== Arabidopsis thaliana ACP1 (Acyl carrier protein 1, chloroplastic) ==

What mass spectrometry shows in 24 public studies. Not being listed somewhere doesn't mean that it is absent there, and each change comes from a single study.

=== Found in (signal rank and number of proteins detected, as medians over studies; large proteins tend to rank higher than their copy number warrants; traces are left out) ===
- dry seed; no. 250 of 2800 (1 study)
- seed; no. 920 of 7800 (1 study)
- root; no. 1300 of 6200 (2 studies)
- cultured cells; no. 1400 of 3500 (3 studies, 740 to 2000)
- mature pollen; no. 1500 of 3700 (1 study)
- seedling; no. 2000 of 4300 (8 studies, middle half 1300 to 2300)
- cell suspension culture; no. 2300 of 4800 (1 study)
- whole plant; no. 3600 of 8500 (2 studies, 2100 to 5000)

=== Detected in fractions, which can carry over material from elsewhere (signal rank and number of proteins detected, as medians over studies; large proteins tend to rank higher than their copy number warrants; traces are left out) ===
- cell suspension culture, soluble fraction; no. 300 of 6000 (1 study)
- seed, heat-stable proteome; no. 74 of 250 (1 study)
- germinating seed, heat-stable proteome; no. 120 of 490 (1 study)
- hypocotyl, cytosol; no. 450 of 2900 (1 study)
- seed, monosomes; no. 960 of 6300 (1 study)

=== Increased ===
- rosette leaves of 7-week-old Arabidopsis thaliana Col-0 plants grown in short days; gnat7 knockout vs wild type: 1.8× (n=4)
- Arabidopsis thaliana plants; carbon starvation vs control with carbon, in atg5 knockout: 8× (n=4)
- Arabidopsis thaliana plants; carbon starvation vs control with carbon, in atg7 knockout: 6.2× (n=4)
- Arabidopsis thaliana plants; carbon starvation vs control with carbon, in atg8 nine-gene mutant: 3.2× (n=4)

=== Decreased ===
- Arabidopsis thaliana suspension cell cultures; phosphite vs phosphate-starved: 2.6× (n=4)
- rosette leaves of hydroponically grown Arabidopsis thaliana Col-0 plants; simultaneous copper and iron deficiency vs control: 1.9× (n=4)
- 6-day-old Arabidopsis thaliana Col-0 seedlings; lincomycin vs untreated, in Col-0: 7.1× (n=3)
- Arabidopsis thaliana plants; nitrogen starvation vs control with nitrogen, in atg5 knockout: 2.4× (n=4)
- Arabidopsis thaliana plants; nitrogen starvation vs control with nitrogen, in atg7 knockout: 2.1× (n=4)
- Arabidopsis thaliana plants; nitrogen starvation vs control with nitrogen, in atg8 nine-gene mutant: 1.8× (n=4)